At1g07985 Expressed protein in Arabidopsis thaliana

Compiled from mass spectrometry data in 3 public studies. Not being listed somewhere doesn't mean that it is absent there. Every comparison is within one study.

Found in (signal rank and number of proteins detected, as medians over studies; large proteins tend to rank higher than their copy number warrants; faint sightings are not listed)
  dry seed | no. 230 of 2800 (1 study)
  seed | no. 430 of 7800 (1 study)

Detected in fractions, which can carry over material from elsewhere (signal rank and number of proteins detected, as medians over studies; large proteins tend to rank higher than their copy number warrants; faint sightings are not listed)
  seed, polysomes | no. 620 of 5300 (1 study)
  seed, monosomes | no. 810 of 6300 (1 study)

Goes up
  Cvi-0 vs Col-0, imbibed seeds, monosomal fraction — seeds of Arabidopsis thaliana accession Cvi-0 vs seeds of Arabidopsis thaliana accession Col-0 — 5.4× (n=3)
  Cvi-0 vs Col-0, imbibed seeds, polysomal fraction — seeds of Arabidopsis thaliana accession Cvi-0 vs seeds of Arabidopsis thaliana accession Col-0 — 4.2× (n=3)

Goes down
  YFP-AFP2 overexpression vs dwa1 dwa2 double mutant, both in dwa1 dwa2 background — dry seeds of Arabidopsis thaliana — 1.7× (n=3)
  imbibed (48 h) vs after-ripened seeds, monosomal fraction — seeds of Arabidopsis thaliana accession Col-0 — 5.9× (n=3)
  imbibed (48 h) vs freshly harvested seeds, polysomal fraction — seeds of Arabidopsis thaliana accession Col-0 — 13× (n=3)